**Plasma membrane proteins of Marchf1-knockout versus wild-type mouse splenic dendritic cells**

Plasma membrane microsomes were captured by surface labelling and magnetic immunoaffinity from splenic dendritic cells of Marchf1-knockout and wild-type mice. MARCH1 is a RING-CH E3 ubiquitin ligase that tags surface immunoreceptors, notably MHC class II and the co-stimulatory molecule CD86, for endocytosis and degradation. Losing it is expected to raise the surface levels of its substrates.

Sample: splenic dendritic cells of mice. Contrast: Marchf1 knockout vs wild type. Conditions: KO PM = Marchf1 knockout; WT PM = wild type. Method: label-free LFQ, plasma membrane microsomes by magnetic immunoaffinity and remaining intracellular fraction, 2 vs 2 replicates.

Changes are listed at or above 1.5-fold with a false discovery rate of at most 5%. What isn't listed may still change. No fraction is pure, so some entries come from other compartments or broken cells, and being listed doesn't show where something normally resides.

Of 854 proteins compared, 8 were higher and 4 lower in “KO PM” than in “WT PM”.

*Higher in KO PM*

| id | protein | fold change | q |
| --- | --- | --- | --- |
| Cd86 | T-lymphocyte activation antigen CD86 | 69x | 2e-05 |
| H2-Ab1 | H-2 class II histocompatibility antigen, A beta chain | 13x | 0.0003 |
| H2-Aa | H-2 class II histocompatibility antigen, A-B alpha chain | 12x | 4e-05 |
| Ncl | Nucleolin | 4.2x | 0.009 |
| P10404 | MLV-related proviral Env polyprotein | 3.9x | 0.006 |
| Myadm | Myeloid-associated differentiation marker | 2.6x | 0.02 |
| Cadm1 | Cell adhesion molecule 1 | 2.5x | 0.009 |
| Adgre5 | Adhesion G protein-coupled receptor E5 | 2x | 0.02 |

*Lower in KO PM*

| gene name | protein name | fold change | q |
| --- | --- | --- | --- |
| U2af1l4/U2af1 | Splicing factor U2AF 26 kDa subunit | 4.6x | 0.01 |
| Itgad | Integrin alpha-D | 4x | 0.02 |
| Rnf213 | E3 ubiquitin-protein ligase RNF213 | 3.4x | 0.03 |
| Mpo | Myeloperoxidase | 3.1x | 0.02 |

The largest increases are in CD86 and both chains of MHC class II (H2-Ab1, H2-Aa), the best-established MARCH1 substrates, which fits loss of their ubiquitin-driven removal from the surface. Lower myeloperoxidase and integrin alpha-D may reflect varying carryover of neutrophils or macrophages in the splenic preparations rather than a MARCH1 effect. The retroviral Env protein depends on endogenous provirus expression, which can differ between mouse backgrounds.